## Akkermansia muciniphila pgi, Glucose-6-phosphate isomerase

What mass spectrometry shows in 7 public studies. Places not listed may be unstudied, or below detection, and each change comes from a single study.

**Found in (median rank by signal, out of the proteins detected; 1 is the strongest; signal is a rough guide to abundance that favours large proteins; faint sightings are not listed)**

cultured cells; rank 130 of 1300 (5 studies, 71 to 270)
feces (Mus musculus with Bacteroides caecimuris with Akkermansia muciniphila); rank 1600 of 3900 (1 study)

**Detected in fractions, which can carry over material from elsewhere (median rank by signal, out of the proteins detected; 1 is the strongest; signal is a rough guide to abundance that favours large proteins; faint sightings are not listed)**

cultured cells, EV-free supernatant; rank 42 of 1000 (1 study)

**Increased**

added Akkermansia muciniphila vs Bacteroides caecimuris alone, in control mice [feces of gnotobiotic mice colonized with Bacteroides caecimuris]: quantified only in wild type, +Akkermansia (n=6)

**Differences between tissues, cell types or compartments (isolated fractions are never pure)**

extracellular vesicles vs EV-free supernatant [secreted fractions of Akkermansia muciniphila culture medium]: 80x lower (n=3)